## UBR1, E3 ubiquitin-protein ligase, Sus scrofa

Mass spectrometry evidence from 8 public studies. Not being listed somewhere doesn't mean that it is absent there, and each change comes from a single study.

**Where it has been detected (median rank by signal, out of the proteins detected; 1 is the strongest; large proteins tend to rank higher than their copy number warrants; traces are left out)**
- left atrium: no. 2600 of 5200 (1 study)
- right atrium: no. 2700 of 5200 (1 study)
- pancreas: no. 3100 of 6500 (2 studies, 2900 to 3200)
- left ventricle: no. 2700 of 5000 (1 study)
- pancreatic ductal organoids: no. 4000 of 8300 (1 study)
- right ventricle: no. 3200 of 5000 (1 study)
- endometrium: no. 3300 of 5100 (1 study)
- pituitary gland: no. 3800 of 6400 (1 study)
- lung: no. 3900 of 6100 (1 study)

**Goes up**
- 6 months vs 0 months old, large-body Lijiang pigs [longissimus dorsi muscle of large-body Lijiang pigs]: 1.6x (n=3)
- 6 months vs 0 months old, small-body Lijiang pigs [longissimus dorsi muscle of small-body Lijiang pigs]: 1.8x (n=3)